Kifbp, KIF-binding protein, Mus musculus

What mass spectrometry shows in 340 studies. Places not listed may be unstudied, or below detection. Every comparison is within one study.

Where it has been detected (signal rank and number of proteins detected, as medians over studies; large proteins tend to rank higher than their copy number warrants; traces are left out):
- cortical GFP-negative cells	#120 of 4700 (1 study)
- activated T cells	#670 of 2300 (1 study)
- thalamus	#2000 of 8800 (1 study)
- cortex	#1600 of 5400 (2 studies, 1100 to 2000)
- NSC-34 cells	#1700 of 6300 (1 study)
- B16-F10 cells	#1900 of 7400 (1 study)
- nucleus accumbens	#1600 of 5400 (1 study)
- immortalized macrophages	#1700 of 4900 (1 study)
- midbrain	#1700 of 5100 (1 study)
- cortical astrocytes	#2000 of 6500 (1 study)
- inhibitory forebrain neurons	#1500 of 3800 (1 study)
- prefrontal cortex	#2000 of 6200 (3 studies, 2000 to 2100)
- spinal cord stem cell cultures	#1800 of 4900 (1 study)
- brain	#2100 of 5800 (32 studies, middle half 1700 to 2600)
- sciatic nerve	#2000 of 5500 (6 studies, 1200 to 3800)
- C2C12 myoblasts	#1100 of 1700 (1 study)
- cortico-hippocampal neurons	#1700 of 3800 (1 study)
- hypothalamus	#2200 of 6300 (5 studies, 1600 to 3500)
- cortical neurons (Mus musculus with West Nile virus)	#1900 of 4800 (1 study)
- activated CD4+ T cells	#1900 of 4600 (2 studies, 1800 to 2000)
- calvarial osteoblasts	#2000 of 4800 (1 study)
- spinal cord	#1700 of 3500 (3 studies, 1000 to 2600)
- spermatocytes	#2400 of 7000 (1 study)
- neural retina	#2300 of 6200 (2 studies, 2100 to 2400)
- forebrain	#2500 of 7600 (1 study)
- brainstem	#2000 of 5000 (2 studies, 1700 to 2400)
- dentate gyrus	#1800 of 3800 (2 studies, 500 to 3200)
- cerebral cortex	#2100 of 4800 (12 studies, middle half 1800 to 2400)
- cortical cultures	#2000 of 4200 (1 study)
- forebrain excitatory neurons	#2100 of 4700 (1 study)
- MutuDC cells	#2500 of 6400 (1 study)
- hippocampus	#2100 of 4500 (32 studies, middle half 1800 to 2600)
- spinal cord neural stem cells	#2200 of 5400 (1 study)
- primary neurons	#2900 of 9200 (1 study)
- pericytes	#2200 of 5000 (1 study)
- hepatocytes	#2300 of 5400 (2 studies, 480 to 4100)
- cortical neurons	#2300 of 5800 (6 studies, 1700 to 3800)
- cerebellum	#2400 of 6000 (7 studies, 1600 to 3800)
- round spermatids	#2400 of 6100 (2 studies, 1900 to 3000)
- hippocampal CA pyramidal cell layer	#1900 of 3800 (1 study)
- NIH-3T3 cells	#2400 of 5800 (4 studies, 1900 to 3100)
- diaphragm	#2500 of 6100 (1 study)
- Hepa 1-6 cells	#2800 of 7800 (1 study)
- peripheral nerve	#1700 of 2900 (1 study)
- cultured hippocampal neurons	#2200 of 4400 (1 study)
- lens	#1800 of 3100 (2 studies, 1500 to 2100)
- embryonic fibroblasts	#2600 of 6500 (16 studies, middle half 2300 to 3000)
- dentate gyrus granule cell layer	#2000 of 3700 (1 study)
- ML-1 cells	#2800 of 7000 (1 study)
- olfactory bulb	#2400 of 5200 (2 studies, 2300 to 2400)
- 3T3-L1 adipocytes	#1800 of 3000 (1 study)
- retina	#2200 of 4500 (9 studies, middle half 1600 to 2500)
- hippocampal neurons	#2900 of 7300 (2 studies, 2700 to 3000)
- MH22a cells	#2700 of 6300 (1 study)
- lung adenocarcinoma cells	#2600 of 5500 (1 study)
- anterior presomitic mesoderm	#3000 of 7500 (1 study)
- astrocytes	#2800 of 6800 (2 studies, 2800 to 2900)
- corpus callosum	#2500 of 5100 (2 studies, 2400 to 2500)
- striatum	#2600 of 5700 (7 studies, 1800 to 3100)
- aorta	#2400 of 4800 (1 study)
- testis	#3000 of 7200 (5 studies, 2500 to 5300)
- glomeruli	#3400 of 9700 (1 study)
- activated splenocytes	#2500 of 5000 (1 study)
- bone marrow inflammatory monocytes	#2900 of 6700 (1 study)
- posterior presomitic mesoderm	#3000 of 7400 (1 study)
- somites	#3100 of 7500 (1 study)
- oocytes	#2200 of 3700 (3 studies, 1600 to 2800)
- MIN6 cells	#3200 of 8300 (1 study)
- frontal cortex	#2600 of 5400 (2 studies, 2500 to 2800)
- embryonic cerebral cortex	#2800 of 6200 (2 studies, 2700 to 2900)
- retinal progenitor cells	#2500 of 4700 (1 study)
- mixed forebrain culture	#2100 of 3300 (1 study)
- nucleus pulposus	#2400 of 4300 (1 study)
- tenocytes	#3000 of 6200 (1 study)
- bEnd.3 cells	#2800 of 5300 (2 studies, 2700 to 2800)
- soleus muscle	#2700 of 5100 (2 studies, 1900 to 3500)
- visceral adipose tissue	#3600 of 8700 (1 study)
- subcutaneous adipose tissue	#3600 of 8700 (1 study)
- podocytes	#3300 of 7400 (1 study)
- neural stem cells	#2500 of 4000 (3 studies, 2300 to 5000)
- cortical cultures (Mus musculus with Human alphaherpesvirus 1)	#2500 of 4100 (1 study)
- C2C12 cells	#3100 of 6100 (2 studies, 2500 to 3600)
- brain endothelial cells	#3400 of 7200 (1 study)
- embryo head	#3400 of 7400 (1 study)
- blood progenitor cells	#3600 of 8300 (1 study)
- adipose tissue	#3200 of 6500 (1 study)
- cancer-associated fibroblasts	#3000 of 5500 (1 study)
- heart left ventricle	#2900 of 5100 (2 studies, 2400 to 3400)
- fibroblasts	#3200 of 6400 (2 studies, 3200 to 3300)
- dorsal root ganglion	#3600 of 7900 (3 studies, 3000 to 3700)
- mIMCD-3 cells	#2900 of 5100 (2 studies, 2600 to 3300)
- hepatoma cells	#3800 of 8600 (1 study)
- T-cell blasts	#2700 of 4100 (1 study)
- NCU10K cells	#2500 of 3600 (1 study)
- preosteoclasts	#3100 of 5600 (1 study)
- pancreatic islets	#3900 of 8400 (3 studies, 3700 to 4400)
- quadriceps muscle	#2700 of 4000 (1 study)
- spinal cord macrophages	#3900 of 8400 (1 study)
- N9 microglia	#3400 of 6300 (1 study)
- embryonic stem cells	#3100 of 5500 (18 studies, middle half 2500 to 3400)
- brown adipose tissue	#3400 of 6300 (2 studies, 2500 to 4200)
- bone marrow-derived macrophages	#3400 of 6500 (3 studies, 2200 to 4000)
- cultured microglia	#3600 of 7000 (1 study)
- spermatogonia	#3700 of 7300 (1 study)
- gastruloids	#3100 of 5000 (1 study)
- Hoxb8-derived macrophages	#3100 of 5100 (2 studies, 2800 to 3400)
- BV-2 cells	#3900 of 8100 (1 study)
- lung tumor	#3200 of 5500 (1 study)
- heart	#3100 of 4800 (3 studies, 2500 to 3200)
- immortalized bone marrow-derived macrophages	#3000 of 4800 (2 studies, 3000 to 3100)
- B cells	#3600 of 6800 (2 studies, 3600 to 3700)
- thoracic aorta	#3900 of 7900 (1 study)
- lung fibroblasts	#3800 of 7100 (1 study)
- lung	#3900 of 7500 (6 studies, 3200 to 5500)
- hematopoietic progenitor cells	#3700 of 6600 (1 study)
- MII oocytes	#3300 of 5200 (2 studies, 3100 to 3500)
- microglia	#3900 of 7200 (4 studies, 2600 to 4600)
- T cells	#3800 of 6800 (2 studies, 3500 to 4100)
- ovary	#3800 of 6900 (2 studies, 3700 to 4000)
- right ventricle	#3300 of 5100 (1 study)
- neocortex	#3300 of 5100 (1 study)
- embryo	#3400 of 5400 (2 studies, 3400 to 3500)
- skeletal muscle	#3600 of 5900 (2 studies, 2100 to 5000)
- head	#3600 of 5800 (1 study)
- subcutaneous white adipose tissue	#3900 of 6900 (2 studies, 3000 to 4800)
- Ba/F3 cells	#3300 of 4900 (1 study)
- γδT17 cells	#3700 of 6100 (1 study)
- AML cells	#3600 of 5600 (1 study)
- cardiac outflow tract	#3800 of 6200 (1 study)
- liver	#4200 of 7300 (10 studies, middle half 3800 to 4600)
- iKras PDAC cells	#3500 of 5100 (1 study)
- cytotoxic T cells	#3900 of 6400 (2 studies, 3200 to 4600)
- pluripotent stem cells	#4200 of 7000 (1 study)
- Th2 cells	#4200 of 7200 (2 studies, 3500 to 4900)
- activated B cells	#4400 of 7800 (2 studies, 4300 to 4600)
- kidney tubules	#3900 of 6100 (2 studies, 3700 to 4100)
- epididymal white adipose tissue	#3900 of 6200 (3 studies, 2800 to 4200)
- CD4+ T cells	#4200 of 6900 (2 studies, 3800 to 4500)
- lymph node T cells	#4300 of 7000 (1 study)
- small cell lung cancer cells	#3900 of 5700 (1 study)
- kidney	#4600 of 7700 (6 studies, 3200 to 5400)
- Neuro-2a cells	#4500 of 7200 (2 studies, 3800 to 5200)
- CD8+ T cells	#4600 of 7400 (6 studies, 4000 to 5100)
- paw skin	#4600 of 6900 (2 studies, 4000 to 5100)
- femur	#4300 of 6200 (1 study)
- kidney glomerulus	#5200 of 8800 (1 study)
- spleen	#5000 of 8100 (5 studies, 4000 to 6000)
- pancreas	#4800 of 7400 (2 studies, 4300 to 5300)
- thymus	#5000 of 7900 (2 studies, 4900 to 5200)
- pancreatic cancer cells	#4800 of 7100 (1 study)
- colon	#5500 of 9400 (2 studies, 5200 to 5900)
- peritoneal macrophages	#4700 of 6800 (1 study)
- muscle stem cells	#4800 of 6900 (1 study)
- gonadal white adipocytes	#5200 of 7600 (1 study)
- colon epithelial cells	#5300 of 7700 (1 study)
- IMG microglial cells	#5300 of 7700 (2 studies, 5100 to 5400)

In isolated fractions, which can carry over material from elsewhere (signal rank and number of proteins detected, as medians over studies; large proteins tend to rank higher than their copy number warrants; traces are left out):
- brain endothelial cells, extracellular vesicles	#300 of 4900 (1 study)
- cerebral cortex, synaptoneurosomes	#1400 of 8600 (1 study)
- hippocampus, cytosol	#1300 of 7800 (1 study)
- cerebral cortex, cytosol	#1500 of 8200 (1 study)
- embryonic stem cells, chromatin	#1800 of 7900 (1 study)

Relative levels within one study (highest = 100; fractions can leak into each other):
- cultured microglia 100, BV-2 cells 84, microglia 42
- brain 100, kidney 42, liver 35
- sciatic nerve 100, dorsal spinal cord 55, dorsal root ganglion 46, paw skin 37
- fractions of neural stem cells: cytosol 100, whole 53, nucleus 36

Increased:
- CD19+ B cells sorted from lymph nodes of adult C57BL/6 mice | LPS and IL-4 (24 h) vs naive | 2-fold (n=3)
- B cells purified from lymph nodes of adult C57BL/6 mice | anti-CD40 (40 h) vs naive | 1.9-fold (n=3)
- B cells purified from lymph nodes of adult C57BL/6 mice | anti-CD40 + IL-4 (40 h) vs naive | 2.5-fold (n=3)
- B cells purified from lymph nodes of adult C57BL/6 mice | anti-IgM (40 h) vs naive | 1.9-fold (n=3)
- B cells purified from lymph nodes of adult C57BL/6 mice | anti-IgM + anti-CD40 (40 h) vs naive | 2-fold (n=3); this study has 2 more such comparisons
- cultured mouse cells with wild-type ZNG1 | Beng50 vs untreated, wild-type cells | quantified only in WT Beng50 (n=4)
- mouse E14Tg2a embryonic stem cells | serum/LIF steady state vs 2iL ground state | 1.9-fold (n=3)
- mouse NIH-3T3 fibroblasts | valinomycin with oleic acid vs valinomycin alone | quantified only in Valinomycin + oleic acid (n=3)
- RAW264.7-Dox-Cas9 mouse macrophage cells with Cas9 induced by doxycycline | Psmb7 knockout vs ROSA control knockout, both stimulated with LPS | 1.5-fold (n=3)
- sorted male germ cells from mouse testis | round spermatids vs late diplotene spermatocytes | 2.2-fold (n=3)
- tibialis anterior skeletal muscle of adult mice | p300/CBP double knockout (day 3) vs wild type | 1.7-fold (n=3)
- tibialis anterior skeletal muscle of adult mice | p300/CBP double knockout (day 5) vs wild type | 2-fold (n=3)

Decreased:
- mouse embryonic fibroblasts and early iPSC colonies during reprogramming with Yamanaka factors | CYLD-deficient vs wild-type, day 4 of reprogramming | 1.6-fold (n=3)
- livers of adult female mice after 24 h fasting | hepatocyte Tsc1 knockout with RagA GTP vs wild type | 1.3-fold (n=4)
- liver of mice | with gut microbiota vs germ-free, both fed echium oil diet | quantified only in GF echium (n=5)
- cultured primary mouse mast cells | IgE and IL-4 vs untreated | 2.1-fold (n=4)
- oocytes isolated from mouse ovaries | postnatal day 5 vs day 2 | 1.8-fold (n=6)
- sorted male germ cells from mouse testis | zygotene vs leptotene spermatocytes | 2.2-fold (n=3)
- testes of adult mice | Mov10l1 conditional knockout vs littermate control | 1.6-fold (n=5)

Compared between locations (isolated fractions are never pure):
- extracellular vesicles from mouse 4T1 breast cancer cells | MoVes vs large EVs | 2-fold lower (n=3)
- Mus musculus | brain capillary fraction vs whole brain lysate | quantified only in whole brain (n=4)
- Mus musculus | isolated brain endothelial cells vs full brain tissue | 2.8-fold lower (n=4)
- Mus musculus | GFP-positive interneurons vs GFP-negative cells, both sham | 1.6-fold higher (n=6)
- Mus musculus | cTECs vs mTECs | 1.4-fold higher (n=3)
- Mus musculus | kidney vs brain | 2.4-fold lower (n=2)
- Mus musculus | liver vs brain | 2.9-fold lower (n=2)
- mouse neural stem cells | nucleus vs cytosol | 2.6-fold lower (n=4)

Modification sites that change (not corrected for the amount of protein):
- S174 phosphorylation (Q6ZPU9): hippocampus of adult male C57BL/6N mice | pilocarpine-induced status epilepticus vs mock treatment, both 4 h after, diazepam given to both | 1.8-fold higher (n=4)
- S174 phosphorylation (Q6ZPU9): hippocampus of adult male C57BL/6N mice | pilocarpine-induced status epilepticus vs mock treatment, both 24 h after, diazepam given to both | 2-fold higher (n=4)